== Rhodotorula toruloides RHTO_03444, Gluconate 5-dehydrogenase ==

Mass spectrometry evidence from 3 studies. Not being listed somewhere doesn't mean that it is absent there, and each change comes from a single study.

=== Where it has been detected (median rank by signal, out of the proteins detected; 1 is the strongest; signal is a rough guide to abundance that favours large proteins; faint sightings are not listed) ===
  cultured cells — rank 250 of 2800 (3 studies, 230 to 350)

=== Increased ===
  Rhodotorula toruloides cells grown on xylose in batch bioreactors; 120 h stationary phase vs 48 h exponential phase: 2-fold (n=3)
  Rhodotorula toruloides cells grown on xylose in batch bioreactors; 168 h late stationary phase vs 48 h exponential phase: 2-fold (n=3)